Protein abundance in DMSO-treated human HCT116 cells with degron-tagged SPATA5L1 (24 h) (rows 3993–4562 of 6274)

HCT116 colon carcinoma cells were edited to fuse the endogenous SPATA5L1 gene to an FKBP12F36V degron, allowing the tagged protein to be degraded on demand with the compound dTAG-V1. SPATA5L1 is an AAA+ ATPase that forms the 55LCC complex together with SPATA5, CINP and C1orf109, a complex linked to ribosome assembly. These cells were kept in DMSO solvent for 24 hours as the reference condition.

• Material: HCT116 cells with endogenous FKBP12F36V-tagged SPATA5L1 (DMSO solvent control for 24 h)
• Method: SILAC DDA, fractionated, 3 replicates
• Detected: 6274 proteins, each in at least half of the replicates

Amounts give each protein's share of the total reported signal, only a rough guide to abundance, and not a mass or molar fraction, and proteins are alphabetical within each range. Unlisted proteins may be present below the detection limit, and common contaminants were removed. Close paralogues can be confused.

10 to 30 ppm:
• ABHD12, Lysophosphatidylserine lipase ABHD12
• ACOT11, Acyl-coenzyme A thioesterase 11
• ACSS2, Acetyl-coenzyme A synthetase, cytoplasmic
• ADAM9, Disintegrin and metalloproteinase domain-containing protein 9
• ADARB1, Double-stranded RNA-specific editase 1
• ADAT2, tRNA-specific adenosine deaminase 2
• AGO1, Protein argonaute-1
• AHNAK2, Protein AHNAK2
• AIDA, Axin interactor, dorsalization-associated protein
• AJUBA, LIM domain-containing protein ajuba
• AKAP17A, A-kinase anchor protein 17A
• ALAS1, 5-aminolevulinate synthase, non-specific, mitochondrial
• ALDH5A1, Succinate-semialdehyde dehydrogenase, mitochondrial
• ALDH6A1, Methylmalonate-semialdehyde/malonate-semialdehyde dehydrogenase [acylating], mitochondrial
• ANKLE2, Ankyrin repeat and LEM domain-containing protein 2
• AP1S1, AP-1 complex subunit sigma-1A
• AP2S1, AP-2 complex subunit sigma
• APIP, Methylthioribulose-1-phosphate dehydratase
• APOBEC3F, DNA dC->dU-editing enzyme APOBEC-3F
• ARF6, ADP-ribosylation factor 6
• ARHGAP10, Rho GTPase-activating protein 10
• ARHGEF12, Rho guanine nucleotide exchange factor 12
• ARIH2, E3 ubiquitin-protein ligase ARIH2
• ARL2, ADP-ribosylation factor-like protein 2
• ARMC1, Armadillo repeat-containing protein 1
• ARMC9, LisH domain-containing protein ARMC9
• ARRB1, Beta-arrestin-1
• ASB6, Ankyrin repeat and SOCS box protein 6
• ATP2C1, Calcium-transporting ATPase type 2C member 1
• ATR, Serine/threonine-protein kinase ATR
• ATXN3, Ataxin-3
• B2M, Beta-2-microglobulin
• BAD, Bcl2-associated agonist of cell death
• BECN1, Beclin-1
• BLOC1S5, Biogenesis of lysosome-related organelles complex 1 subunit 5
• BOLA1, BolA-like protein 1
• BORCS7, BLOC-1-related complex subunit 7
• BPNT2, Golgi-resident adenosine 3',5'-bisphosphate 3'-phosphatase
• BRD3, Bromodomain-containing protein 3
• BRD8, Bromodomain-containing protein 8
• C11orf54, Ester hydrolase C11orf54
• C19orf53, Leydig cell tumor 10 kDa protein homolog
• C1orf122, Uncharacterized protein C1orf122
• C2orf69, Mitochondrial protein C2orf69
• C5orf24, UPF0461 protein C5orf24
• CACUL1, CDK2-associated and cullin domain-containing protein 1
• CALCOCO2, Calcium-binding and coiled-coil domain-containing protein 2
• CAMSAP2, Calmodulin-regulated spectrin-associated protein 2
• CARS
• CASZ1, Zinc finger protein castor homolog 1
• CBR3, Carbonyl reductase [NADPH] 3
• CCDC186, Coiled-coil domain-containing protein 186
• CCDC43, Coiled-coil domain-containing protein 43
• CCDC9B, Coiled-coil domain-containing protein 9B
• CCND1, G1/S-specific cyclin-D1
• CCZ1B/CCZ1, Vacuolar fusion protein CCZ1 homolog B
• CD46, CD46 molecule
• CDYL, Chromodomain Y-like protein
• CEP170B, Centrosomal protein of 170 kDa protein B
• CETN3, Centrin-3
• CHD7, Chromodomain-helicase-DNA-binding protein 7
• CHEK1, Serine/threonine-protein kinase Chk1
• CHEK2, Serine/threonine-protein kinase Chk2
• CHMP4A, Charged multivesicular body protein 4a
• CHMP7, Charged multivesicular body protein 7
• CIAO3, Cytosolic iron-sulfur assembly component 3
• CIT, Citron Rho-interacting kinase
• CKAP2, Cytoskeleton-associated protein 2
• CLYBL, Citramalyl-CoA lyase, mitochondrial
• CMC1, COX assembly mitochondrial protein homolog
• CNOT10, CCR4-NOT transcription complex subunit 10
• COG6, Conserved oligomeric Golgi complex subunit 6
• COMMD10, COMM domain-containing protein 10
• COMMD2, COMM domain-containing protein 2
• COMMD4, COMM domain-containing protein 4
• COMMD9, COMM domain-containing protein 9
• COQ7, NADPH-dependent 3-demethoxyubiquinone 3-hydroxylase, mitochondrial
• CREBBP, CREB-binding protein
• CUL5, Cullin-5
• CWF19L2, CWF19-like protein 2
• CYFIP2, Cytoplasmic FMR1-interacting protein 2
• CYP4F11, Cytochrome P450 4F11
• DENND10/DENND10P1, DENN domain-containing protein 10
• DHRS3, Short-chain dehydrogenase/reductase 3
• DHTKD1, 2-oxoadipate dehydrogenase complex component E1
• DHX33, ATP-dependent RNA helicase DHX33
• DIAPH2, Protein diaphanous homolog 2
• DICER1, Endoribonuclease Dicer
• DLGAP5, Disks large-associated protein 5
• DNAAF10, Dynein axonemal assembly factor 10
• DNASE2, Deoxyribonuclease-2-alpha
• DNTTIP1, Deoxynucleotidyltransferase terminal-interacting protein 1
• DOCK6, Dedicator of cytokinesis protein 6
• DPEP1, Dipeptidase 1
• DPY19L1, Protein C-mannosyl-transferase DPY19L1
• DRG2, Developmentally-regulated GTP-binding protein 2
• DTNBP1, Dysbindin
• DUS1L, tRNA-dihydrouridine(16/17) synthase [NAD(P)(+)]-like
• DUSP11, RNA/RNP complex-1-interacting phosphatase
• DYRK1A, Dual specificity tyrosine-phosphorylation-regulated kinase 1A
• E2F4, Transcription factor E2F4
• EAF1, ELL-associated factor 1
• EED, Polycomb protein EED
• EEFSEC, Selenocysteine-specific elongation factor
• EIF1B, Eukaryotic translation initiation factor 1b
• EIPR1, EARP and GARP complex-interacting protein 1
• ELMOD2, ELMO domain-containing protein 2
• ELP2, Elongator complex protein 2
• ELP4, Elongator complex protein 4
• EPB41L5, Band 4.1-like protein 5
• EPHB2, Ephrin type-B receptor 2
• EPN2, Epsin-2
• EPS8, Epidermal growth factor receptor kinase substrate 8
• ERBB2, Receptor tyrosine-protein kinase erbB-2
• ERGIC2, Endoplasmic reticulum-Golgi intermediate compartment protein 2
• ERI3, ERI1 exoribonuclease 3
• ERICH5, Glutamate-rich protein 5
• ERLEC1, Endoplasmic reticulum lectin 1
• ESRP2, Epithelial splicing regulatory protein 2
• EXOC5, Exocyst complex component 5
• EXOC6B, Exocyst complex component 6B
• EXOG, Nuclease EXOG, mitochondrial
• FAM107B, Protein FAM107B
• FAM118B, Protein FAM118B
• FAM83F, Protein FAM83F
• FAS, Tumor necrosis factor receptor superfamily member 6
• FIBP, Acidic fibroblast growth factor intracellular-binding protein
• FIS1, Mitochondrial fission 1 protein
• FNBP4, Formin-binding protein 4
• FOXRED1, FAD-dependent oxidoreductase domain-containing protein 1
• FRAS1, Extracellular matrix organizing protein FRAS1
• FTSJ1, tRNA (cytidine(32)/guanosine(34)-2'-O)-methyltransferase
• FYTTD1, UAP56-interacting factor
• FZD6, Frizzled-6
• GATD1, Glutamine amidotransferase-like class 1 domain-containing protein 1
• GCA, Grancalcin
• GCDH, Glutaryl-CoA dehydrogenase, mitochondrial
• GCFC2, Intron Large complex component GCFC2
• GEMIN2, Gem-associated protein 2
• GEMIN6, Gem-associated protein 6
• GFER, FAD-linked sulfhydryl oxidase ALR
• GLMN, Glomulin
• GM2A, Ganglioside GM2 activator
• GMEB1, Glucocorticoid modulatory element-binding protein 1
• GMPR, GMP reductase 1
• GNAQ, Guanine nucleotide-binding protein G(q) subunit alpha
• GNG7, Guanine nucleotide-binding protein G(I)/G(S)/G(O) subunit gamma-7
• GOLGA7, Golgin subfamily A member 7
• GOSR2, Golgi SNAP receptor complex member 2
• GSE1, Genetic suppressor element 1
• GSK3B, Glycogen synthase kinase-3 beta
• GSTT2B/GSTT2, Glutathione S-transferase theta-2B
• GTF2H4, General transcription factor IIH subunit 4
• GUF1, Translation factor GUF1, mitochondrial
• GULP1, PTB domain-containing engulfment adapter protein 1
• GUSB, Beta-glucuronidase
• HAUS1, HAUS augmin-like complex subunit 1
• HAUS3, HAUS augmin-like complex subunit 3
• HEATR5B, HEAT repeat-containing protein 5B
• HMMR, Hyaluronan mediated motility receptor
• HOMER1, Homer protein homolog 1
• HOOK3, Protein Hook homolog 3
• HRAS, GTPase HRas
• HSCB, Iron-sulfur cluster co-chaperone protein HscB
• HSPE1-MOB4, 10 kDa heat shock protein, mitochondrial
• IAH1, Isoamyl acetate-hydrolyzing esterase 1 homolog
• IFI35, Interferon-induced 35 kDa protein
• IMPACT, Protein IMPACT
• INTS12, Integrator complex subunit 12
• IRF3, Interferon regulatory factor 3
• ITPRIP, Inositol 1,4,5-trisphosphate receptor-interacting protein
• JADE1, Protein Jade-1
• KAT7, Histone acetyltransferase KAT7
• KCTD5, BTB/POZ domain-containing protein KCTD5
• KDM2B, Lysine-specific demethylase 2B
• KEAP1, Kelch-like ECH-associated protein 1
• KLHL7, Kelch-like protein 7
• KLK6, Kallikrein-6
• KNOP1, Lysine-rich nucleolar protein 1
• LAMB2, Laminin subunit beta-2
• LNPK, Endoplasmic reticulum junction formation protein lunapark
• LRRC42, Leucine-rich repeat-containing protein 42
• MAD2L1, Mitotic spindle assembly checkpoint protein MAD2A
• MAFF, Transcription factor MafF
• MAFG, Transcription factor MafG
• MAGI1, Membrane-associated guanylate kinase, WW and PDZ domain-containing protein 1
• MAN1B1, Endoplasmic reticulum mannosyl-oligosaccharide 1,2-alpha-mannosidase
• MAPK8, Mitogen-activated protein kinase 8
• MEAK7, MTOR-associated protein MEAK7
• MED13, Mediator of RNA polymerase II transcription subunit 13
• MED16, Mediator of RNA polymerase II transcription subunit 16
• MED20, Mediator of RNA polymerase II transcription subunit 20
• MED21, Mediator of RNA polymerase II transcription subunit 21
• MED22, Mediator of RNA polymerase II transcription subunit 22
• MED25, Mediator of RNA polymerase II transcription subunit 25
• MED29, Mediator of RNA polymerase II transcription subunit 29
• MED30, Mediator of RNA polymerase II transcription subunit 30
• MESD, LRP chaperone MESD
• METTL2B, tRNA N(3)-cytidine methyltransferase METTL2B
• MFSD10, Major facilitator superfamily domain-containing protein 10
• MGST1, Microsomal glutathione S-transferase 1
• MICALL2, MICAL-like protein 2
• MICU2, Calcium uptake protein 2, mitochondrial
• MIEF1, Mitochondrial ribosome and complex I assembly factor AltMIEF1
• MIEN1, Migration and invasion enhancer 1
• MKLN1, Muskelin
• MKRN2, E3 ubiquitin-protein ligase makorin-2
• MOCS3, Adenylyltransferase and sulfurtransferase MOCS3
• MORF4L2, Mortality factor 4-like protein 2
• MOSPD1, Motile sperm domain-containing protein 1
• MRI1, Methylthioribose-1-phosphate isomerase
• MRPL20, Large ribosomal subunit protein bL20m
• MRPL42, Large ribosomal subunit protein mL42
• MRPL51, Large ribosomal subunit protein mL51
• MT-CO3, Cytochrome c oxidase subunit 3
• MT-ND5, NADH-ubiquinone oxidoreductase chain 5
• MTARC1, Mitochondrial amidoxime-reducing component 1
• MTFMT, Methionyl-tRNA formyltransferase, mitochondrial
• MTMR12, Myotubularin-related protein 12
• MTRR, Methionine synthase reductase
• MZT1, Mitotic-spindle organizing protein 1
• NAA35, N-alpha-acetyltransferase 35, NatC auxiliary subunit
• NAA40, N-alpha-acetyltransferase 40
• NAAA, N-acylethanolamine-hydrolyzing acid amidase
• NCK1, SH2/SH3 adapter protein NCK1
• NDUFAF7, Protein arginine methyltransferase NDUFAF7, mitochondrial
• NEDD1, Protein NEDD1
• NEDD4L, E3 ubiquitin-protein ligase NEDD4-like
• NFAT5, Nuclear factor of activated T-cells 5
• NFATC1, Nuclear factor of activated T-cells, cytoplasmic 1
• NFYB, Nuclear transcription factor Y subunit beta
• NKAP, NF-kappa-B-activating protein
• NKTR, NK-tumor recognition protein
• NMNAT1, Nicotinamide/nicotinic acid mononucleotide adenylyltransferase 1
• NSD3, Histone-lysine N-methyltransferase NSD3
• NSMCE3, Non-structural maintenance of chromosomes element 3 homolog
• NSMCE4A, Non-structural maintenance of chromosomes element 4 homolog A
• NSRP1, Nuclear speckle splicing regulatory protein 1
• NUB1, NEDD8 ultimate buster 1
• NUSAP1, Nucleolar and spindle-associated protein 1
• OXR1, Oxidation resistance protein 1
• P4HTM, Transmembrane prolyl 4-hydroxylase
• PANK2, Pantothenate kinase 2, mitochondrial
• PBXIP1, Pre-B-cell leukemia transcription factor-interacting protein 1
• PCDH1, Protocadherin-1
• PDCD2, Programmed cell death protein 2
• PEX5, Peroxisomal targeting signal 1 receptor
• PHF2, Lysine-specific demethylase PHF2
• PHLDB1, Pleckstrin homology-like domain family B member 1
• PHRF1, PHD and RING finger domain-containing protein 1
• PIGG, GPI ethanolamine phosphate transferase 2, catalytic subunit
• PIK3R1, Phosphatidylinositol 3-kinase regulatory subunit alpha
• PIN4, Peptidyl-prolyl cis-trans isomerase NIMA-interacting 4
• PIP4K2B, Phosphatidylinositol 5-phosphate 4-kinase type-2 beta
• PKP4, Plakophilin-4
• POC1B, POC1 centriolar protein homolog B
• POGLUT1, Protein O-glucosyltransferase 1
• POLE4, DNA polymerase epsilon subunit 4
• POLR3C, DNA-directed RNA polymerase III subunit RPC3
• POLR3F, DNA-directed RNA polymerase III subunit RPC6
• POMK, Protein O-mannose kinase
• PPP1R11, E3 ubiquitin-protein ligase PPP1R11
• PPP1R16A, Protein phosphatase 1 regulatory subunit 16A
• PRUNE1, Exopolyphosphatase PRUNE1
• PTAR1, Protein prenyltransferase alpha subunit repeat-containing protein 1
• PTP4A1, Protein tyrosine phosphatase type IVA 1
• PTTG1IP, Pituitary tumor-transforming gene 1 protein-interacting protein
• QPCTL, Glutaminyl-peptide cyclotransferase-like protein
• R3HCC1, R3H and coiled-coil domain-containing protein 1
• RAB11A, Ras-related protein Rab-11A
• RAB12, Ras-related protein Rab-12
• RAB3D, Ras-related protein Rab-3D
• RABL6, Rab-like protein 6
• RAD51C, DNA repair protein RAD51 homolog 3
• RANGRF, Ran guanine nucleotide release factor
• RBBP9, Serine hydrolase RBBP9
• RBFA, Putative ribosome-binding factor A, mitochondrial
• RBM4B, RNA-binding protein 4B
• RBM5, RNA-binding protein 5
• RCC1L, RCC1-like G exchanging factor-like protein
• RECQL5, ATP-dependent DNA helicase Q5
• REEP4, Receptor expression-enhancing protein 4
• RELB, Transcription factor RelB
• RETREG3, Reticulophagy regulator 3
• RNASEH2B, Ribonuclease H2 subunit B
• RNASET2, Ribonuclease T2
• RNF181, E3 ubiquitin-protein ligase RNF181
• RPUSD3, Mitochondrial mRNA pseudouridine synthase RPUSD3
• RWDD1, RWD domain-containing protein 1
• SACS, Sacsin
• SAMD1, Sterile alpha motif domain-containing protein 1
• SARG, Specifically androgen-regulated gene protein
• SAV1, Protein salvador homolog 1
• SEC11C, Signal peptidase complex catalytic subunit SEC11C
• SEC24D, Protein transport protein Sec24D
• SEPHS2, Selenide, water dikinase 2
• SEPTIN3, Neuronal-specific septin-3
• SEZ6L2, Seizure 6-like protein 2
• SGF29, SAGA-associated factor 29
• SIPA1L3, Signal-induced proliferation-associated 1-like protein 3
• SIRPA/SIRPB1, Tyrosine-protein phosphatase non-receptor type substrate 1
• SIRT3, NAD-dependent protein deacetylase sirtuin-3, mitochondrial
• SLBP, Histone RNA hairpin-binding protein
• SLC12A7, Solute carrier family 12 member 7
• SLC27A2, Long-chain fatty acid transport protein 2
• SLC33A1, Acetyl-coenzyme A transporter 1
• SLC35E1, Solute carrier family 35 member E1
• SLC38A5, Sodium-coupled neutral amino acid transporter 5
• SMAD5, Mothers against decapentaplegic homolog 5
• SMG1, Serine/threonine-protein kinase SMG1
• SMG9, Nonsense-mediated mRNA decay factor SMG9
• SNTB2, Beta-2-syntrophin
• SOWAHC, Ankyrin repeat domain-containing protein SOWAHC
• SP3, Transcription factor Sp3
• SPAG1, Sperm-associated antigen 1
• SPC25, Kinetochore protein Spc25
• SPRYD7, SPRY domain-containing protein 7
• SRC, Proto-oncogene tyrosine-protein kinase Src
• SS18, Protein SSXT
• STEEP1, STING ER exit protein
• STK26, Serine/threonine-protein kinase 26
• STK4, Serine/threonine-protein kinase 4
• STX4, Syntaxin-4
• STXBP6, Syntaxin-binding protein 6
• SURF2, Surfeit locus protein 2
• SYF2, Pre-mRNA-splicing factor SYF2
• SYNE1, Nesprin-1
• TAMM41, Phosphatidate cytidylyltransferase, mitochondrial
• TAOK1, Serine/threonine-protein kinase TAO1
• TAP2, Antigen peptide transporter 2
• TBC1D2, TBC1 domain family member 2A
• TBC1D5, TBC1 domain family member 5
• TBC1D8B, TBC1 domain family member 8B
• TCEAL4, Transcription elongation factor A protein-like 4
• TCF7L2, Transcription factor 7-like 2
• TEX264, Testis-expressed protein 264
• THEM4, Acyl-coenzyme A thioesterase THEM4
• TIA1, TIA1 cytotoxic granule associated RNA binding protein
• TIMM21, Mitochondrial import inner membrane translocase subunit Tim21
• TIMM23/TIMM23B, Mitochondrial import inner membrane translocase subunit Tim23
• TJAP1, Tight junction-associated protein 1
• TMBIM6, Bax inhibitor 1
• TMEM126A, Transmembrane protein 126A
• TMEM165, Putative divalent cation/proton antiporter TMEM165
• TMEM263, Transmembrane protein 263
• TMEM70, Transmembrane protein 70, mitochondrial
• TNFRSF10A, Tumor necrosis factor receptor superfamily member 10A
• TNS4, Tensin-4
• TOE1, Target of EGR1 protein 1
• TOM1, Target of Myb1 membrane trafficking protein
• TRIM21, E3 ubiquitin-protein ligase TRIM21
• TRIT1, tRNA dimethylallyltransferase
• TRMT10A, tRNA methyltransferase 10 homolog A
• TSC2, Tuberin
• TTN, Titin
• TUBB, Tubulin beta chain
• TWNK, Twinkle mtDNA helicase
• TXNL4A, Thioredoxin-like protein 4A
• UBL7, Ubiquitin-like protein 7
• UBP1, Upstream-binding protein 1
• UBR3, E3 ubiquitin-protein ligase UBR3
• UGT8, 2-hydroxyacylsphingosine 1-beta-galactosyltransferase
• UQCC4, Ubiquinol-cytochrome c reductase complex assembly factor 4
• URI1, Unconventional prefoldin RPB5 interactor 1
• USE1, Vesicle transport protein USE1
• USP16, Ubiquitin carboxyl-terminal hydrolase 16
• USP34, Ubiquitin carboxyl-terminal hydrolase 34
• UTRN, Utrophin
• UXS1, UDP-glucuronic acid decarboxylase 1
• VCAN, Versican core protein
• VIPAS39, Spermatogenesis-defective protein 39 homolog
• VMA22, Vacuolar ATPase assembly protein VMA22
• VPS13B, Intermembrane lipid transfer protein VPS13B
• VPS36, Vacuolar protein-sorting-associated protein 36
• VPS51, Vacuolar protein sorting-associated protein 51 homolog
• WASH3P/WASH2P/WASHC1, Putative WAS protein family homolog 3
• WASHC4, WASH complex subunit 4
• WDR48, WD repeat-containing protein 48
• WFS1, Wolframin
• WWC1, Protein KIBRA
• XRN1, 5'-3' exoribonuclease 1
• ZC2HC1A, Zinc finger C2HC domain-containing protein 1A
• ZC3H8, Zinc finger CCCH domain-containing protein 8
• ZDHHC5, Palmitoyltransferase ZDHHC5
• ZFAND5, AN1-type zinc finger protein 5
• ZKSCAN1, Zinc finger protein with KRAB and SCAN domains 1
• ZMYM3, Zinc finger MYM-type protein 3
• ZMYND8, MYND-type zinc finger-containing chromatin reader ZMYND8
• ZNF346, Zinc finger protein 346
• ZNF384, Zinc finger protein 384
• ZNF385A, Zinc finger protein 385A
• ZNF428, Zinc finger protein 428
• ZNF574, Zinc finger protein 574
• ZNF687, Zinc finger protein 687
• ZNHIT2, Zinc finger HIT domain-containing protein 2

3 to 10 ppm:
• ABCB7, Iron-sulfur clusters transporter ABCB7, mitochondrial
• AIFM2, Ferroptosis suppressor protein 1
• ANAPC4, Anaphase-promoting complex subunit 4
• ANKRD40, Ankyrin repeat domain-containing protein 40
• APBB2, Amyloid beta precursor protein binding family B member 2
• ASAP1, Arf-GAP with SH3 domain, ANK repeat and PH domain-containing protein 1
• ASF1A, Histone chaperone ASF1A
• ATF7IP, Activating transcription factor 7-interacting protein 1
• AURKB, Aurora kinase B
• BANK1, B-cell scaffold protein with ankyrin repeats
• BCAR1, Breast cancer anti-estrogen resistance protein 1
• BCKDHA, 2-oxoisovalerate dehydrogenase subunit alpha, mitochondrial
• BCL9L, B-cell CLL/lymphoma 9-like protein
• BORCS5, BLOC-1-related complex subunit 5
• BRD1, Bromodomain-containing protein 1
• BRD7, Bromodomain-containing protein 7
• C17orf75, Protein Njmu-R1
• CAAP1, Caspase activity and apoptosis inhibitor 1
• CBX6, Chromobox protein homolog 6
• CCDC93, Coiled-coil domain-containing protein 93
• CCNDBP1, Cyclin-D1-binding protein 1
• CCNH, Cyclin-H
• CCNL2, Cyclin-L2
• CDC20, Cell division cycle protein 20 homolog
• CDCA8, Borealin
• CENPB, Major centromere autoantigen B
• CENPF, Centromere protein F
• CHAC2, Glutathione-specific gamma-glutamylcyclotransferase 2
• CHAF1A, Chromatin assembly factor 1 subunit A
• CHD1, Chromodomain-helicase-DNA-binding protein 1
• CHKA, Choline kinase alpha
• CHLSN, Protein cholesin
• CHMP6, Charged multivesicular body protein 6
• CLCN7, H(+)/Cl(-) exchange transporter 7
• CLN5, Bis(monoacylglycero)phosphate synthase CLN5
• CLU, Clusterin
• CMC2, COX assembly mitochondrial protein 2 homolog
• CNOT6, CCR4-NOT transcription complex subunit 6
• COA4, Cytochrome c oxidase assembly factor 4 homolog, mitochondrial
• CRELD2, Protein disulfide isomerase CRELD2
• DCAF16, DDB1- and CUL4-associated factor 16
• DDA1, DET1- and DDB1-associated protein 1
• DFFB, DNA fragmentation factor subunit beta
• DIP2A, Disco-interacting protein 2 homolog A
• DKK1, Dickkopf-related protein 1
• DSN1, Kinetochore-associated protein DSN1 homolog
• ELL, RNA polymerase II elongation factor ELL
• FAM184B, Protein FAM184B
• FAM241A, Uncharacterized protein FAM241A
• FAM241B, Protein FAM241B
• FGD4, FYVE, RhoGEF and PH domain-containing protein 4
• FUCA2, Plasma alpha-L-fucosidase
• GALNT1, Polypeptide N-acetylgalactosaminyltransferase 1
• GCAT, 2-amino-3-ketobutyrate coenzyme A ligase, mitochondrial
• GRAMD2B, GRAM domain containing 2B
• GRHL2, Grainyhead-like protein 2 homolog
• HELZ2, 3'-5' exoribonuclease HELZ2
• HERC4, Probable E3 ubiquitin-protein ligase HERC4
• HOMER3, Homer protein homolog 3
• HPCAL4, Hippocalcin-like protein 4
• HS2ST1, Heparan sulfate 2-O-sulfotransferase 1
• INPPL1, Phosphatidylinositol 3,4,5-trisphosphate 5-phosphatase 2
• INTS11, Integrator complex subunit 11
• ISG20L2, Interferon-stimulated 20 kDa exonuclease-like 2
• KATNAL1, Katanin p60 ATPase-containing subunit A-like 1
• KATNB1, Katanin p80 WD40 repeat-containing subunit B1
• KIF20A, Kinesin-like protein KIF20A
• KNSTRN, Small kinetochore-associated protein
• KRT20, Keratin, type I cytoskeletal 20
• L3MBTL3, Lethal(3)malignant brain tumor-like protein 3
• LDAH, Lipid droplet-associated hydrolase
• LENG8, Leukocyte receptor cluster member 8
• LMAN2L, VIP36-like protein
• LRATD2, Protein LRATD2
• LRCH4, Leucine-rich repeat and calponin homology domain-containing protein 4
• LRIF1, Ligand-dependent nuclear receptor-interacting factor 1
• MAPK13, Mitogen-activated protein kinase 13
• MAPRE2, Microtubule-associated protein RP/EB family member 2
• MBD1, Methyl-CpG-binding domain protein 1
• MED10, Mediator of RNA polymerase II transcription subunit 10
• MEN1, Menin
• METAP1D, Methionine aminopeptidase 1D, mitochondrial
• MID1, E3 ubiquitin-protein ligase Midline-1
• MIDEAS, Mitotic deacetylase-associated SANT domain protein
• MIER1, Mesoderm induction early response protein 1
• MPC2, Mitochondrial pyruvate carrier 2
• MRFAP1, MORF4 family-associated protein 1
• MRPL2, Large ribosomal subunit protein uL2m
• MRPL54, Large ribosomal subunit protein mL54
• MSI1, RNA-binding protein Musashi homolog 1
• MTX3, Metaxin-3
• N4BP1, NEDD4-binding protein 1
• NARS2, Asparaginyl-tRNA synthetase
• NBAS, NBAS subunit of NRZ tethering complex
• NCAPG2, Condensin-2 complex subunit G2
• NCAPH2, Condensin-2 complex subunit H2
• NCKAP5L, Nck-associated protein 5-like
• NCOR2, Nuclear receptor corepressor 2
• NFKBIB, NF-kappa-B inhibitor beta
• NFRKB, Nuclear factor related to kappa-B-binding protein
• NME7, Nucleoside diphosphate kinase homolog 7
• NT5C3B, 7-methylguanosine phosphate-specific 5'-nucleotidase
• NUDT16L1, Tudor-interacting repair regulator protein
• NUMB, Protein numb homolog
• OARD1, ADP-ribose glycohydrolase OARD1
• ODR4, Protein odr-4 homolog
• OTUD3, OTU domain-containing protein 3
• PARG, Poly(ADP-ribose) glycohydrolase
• PCCA, Propionyl-CoA carboxylase alpha chain, mitochondrial
• PDCL, Phosducin-like protein
• PGM2L1, Glucose 1,6-bisphosphate synthase
• PIK3C3, Phosphatidylinositol 3-kinase catalytic subunit type 3
• PLEKHF2, Pleckstrin homology domain-containing family F member 2
• POGLUT3, Protein O-glucosyltransferase 3
• POLG, DNA polymerase subunit gamma-1
• PRAG1, Inactive tyrosine-protein kinase PRAG1
• PREPL, Prolyl endopeptidase-like
• PRKCI, Protein kinase C iota type
• PROM1, Prominin-1
• PRPF38A, Pre-mRNA-splicing factor 38A
• PRXL2A, Peroxiredoxin-like 2A
• RAB31, Ras-related protein Rab-31
• RAB4A, Ras-related protein Rab-4A
• RAB8B, Ras-related protein Rab-8B
• RABEP2, Rab GTPase-binding effector protein 2
• RABL3, Rab-like protein 3
• RHPN2, Rhophilin-2
• RMND1, Required for meiotic nuclear division protein 1 homolog
• RMND5A, E3 ubiquitin-protein transferase RMND5A
• ROR2, Tyrosine-protein kinase transmembrane receptor ROR2
• RSL24D1, Probable ribosome biogenesis protein RLP24
• SELENOF, Selenoprotein F
• SH3RF1, E3 ubiquitin-protein ligase SH3RF1
• SLC30A1, Proton-coupled zinc antiporter SLC30A1
• SLC35A4, SLC35A4 upstream open reading frame protein
• SLC35B2, Adenosine 3'-phospho 5'-phosphosulfate transporter 1
• SMAD3, Mothers against decapentaplegic homolog 3
• SMAGP, Small cell adhesion glycoprotein
• SNRNP27, U4/U6.U5 small nuclear ribonucleoprotein 27 kDa protein
• SOX9, Transcription factor SOX-9
• SRPK2, SRSF protein kinase 2
• STARD3NL, STARD3 N-terminal-like protein
• STAU2, Double-stranded RNA-binding protein Staufen homolog 2
• SUN2, SUN domain-containing protein 2
• SURF1, Surfeit locus protein 1
• SUSD2, Sushi domain-containing protein 2
• TAB2, TGF-beta-activated kinase 1 and MAP3K7-binding protein 2
• TACSTD2, Tumor-associated calcium signal transducer 2
• TADA1, Transcriptional adapter 1
• TAF2, Transcription initiation factor TFIID subunit 2
• TANC1, Protein TANC1
• TBC1D10A, TBC1 domain family member 10A
• TENT4B, Terminal nucleotidyltransferase 4B
• TFAP4, Transcription factor AP-4
• TLE3, Transducin-like enhancer protein 3
• TMEM256, Transmembrane protein 256
• TMEM87A, Transmembrane protein 87A
• TNFAIP2, Tumor necrosis factor alpha-induced protein 2
• TOP3A, DNA topoisomerase 3-alpha
• TOR4A, Torsin-4A
• TP53I3, Quinone oxidoreductase PIG3
• TPRKB, EKC/KEOPS complex subunit TPRKB
• TRAM1, Translocating chain-associated membrane protein 1
• TRAPPC6B, Trafficking protein particle complex subunit 6B
• TSEN54, tRNA-splicing endonuclease subunit Sen54
• TTC5, Tetratricopeptide repeat protein 5
• UIMC1, BRCA1-A complex subunit RAP80
• UTP23, rRNA-processing protein UTP23 homolog
• VRK2, Serine/threonine-protein kinase VRK2
• WDR81, WD repeat-containing protein 81
• WRAP53, Telomerase Cajal body protein 1
• XIAP, E3 ubiquitin-protein ligase XIAP
• YIPF3, Protein YIPF3
• ZNF629, Zinc finger protein 629
• ZYG11B, Protein zyg-11 homolog B